ADSS2 Adenylosuccinate synthetase isozyme 2 in Gallus gallus

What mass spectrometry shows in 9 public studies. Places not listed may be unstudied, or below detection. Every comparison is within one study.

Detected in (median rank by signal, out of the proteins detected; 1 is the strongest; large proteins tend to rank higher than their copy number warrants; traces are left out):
- midbrain  rank 440 of 5800 (1 study)
- bursa of Fabricius (Gallus gallus with Reticuloendotheliosis virus)  rank 910 of 5600 (1 study)
- brain  rank 1300 of 6300 (1 study)
- DT40 cells  rank 1200 of 5100 (2 studies, 950 to 1500)
- embryonic fibroblasts  rank 1100 of 2300 (1 study)
- DF-1 cells  rank 1400 of 2800 (1 study)
- liver  rank 2400 of 5300 (1 study)
- DF-1 cells (Gallus gallus with Infectious bursal disease virus)  rank 1800 of 2900 (1 study)

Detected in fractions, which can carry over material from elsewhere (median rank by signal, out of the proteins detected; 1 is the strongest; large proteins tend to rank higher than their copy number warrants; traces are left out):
- DT40 cells, chromatin  rank 1500 of 5700 (1 study)

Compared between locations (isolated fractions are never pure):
- Gallus gallus embryo cells; migrasomes (collagen) vs cell body: 2.4× lower (n=3)
- Gallus gallus embryo cells; migrasomes (trypsin) vs cell body: 2.4× lower (n=2)